# N-Arachidonoyl glycine

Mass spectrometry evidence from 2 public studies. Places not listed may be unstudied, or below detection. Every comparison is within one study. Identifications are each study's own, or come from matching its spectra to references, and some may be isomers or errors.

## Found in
• feces (Homo sapiens) — 1 study
• amniotic fluid (Homo sapiens) — 1 study

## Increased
• colorectal cancer vs healthy controls — human feces — 2.1x (n=30)